Title: Effect of 48 h serum withdrawal on phosphatidylinositol species in mouse NIH-3T3 fibroblasts

NIH-3T3 mouse fibroblasts were switched to serum-free DMEM 24 hours after seeding and kept there for 48 hours. Controls stayed in medium with 10% fetal calf serum and received DMSO vehicle. Phosphatidylinositol molecular species were then measured by targeted LC-MS/MS. Serum withdrawal is a stress that can lead to apoptosis, and serum is also an outside source of fatty acids.

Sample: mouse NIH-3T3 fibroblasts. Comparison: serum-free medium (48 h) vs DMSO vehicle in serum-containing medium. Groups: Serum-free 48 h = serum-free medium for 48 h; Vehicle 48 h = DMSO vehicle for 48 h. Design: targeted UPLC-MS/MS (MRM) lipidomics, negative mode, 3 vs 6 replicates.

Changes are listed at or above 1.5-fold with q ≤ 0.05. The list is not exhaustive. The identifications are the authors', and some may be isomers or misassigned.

Of 12 compounds tested, 1 was higher and 5 lower in “Serum-free 48 h” than in “Vehicle 48 h”.

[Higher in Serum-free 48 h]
PI 18:0_20:4: 1.7-fold, q=0.0003.

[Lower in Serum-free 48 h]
PI 16:0_18:1: 4.4-fold, q=0.0003; PI 18:1_18:1: 4.4-fold, q=0.0002; PI 16:1_18:1: 2.9-fold, q=0.0004; PI 16:0_20:3: 2-fold, q=0.01; PI 16:0_20:4: 1.6-fold, q=0.0003.

PI 16:0_18:1, PI 18:1_18:1 and PI 16:1_18:1, the species carrying monounsaturated chains, fall sharply. PI 16:0_20:3 and PI 16:0_20:4 are also lower, while PI 18:0_20:4 rises. The serum-free cells lose the lipids supplied by serum as well as growth factors, so part of the shift may reflect a lower fatty acid supply rather than stress signalling alone.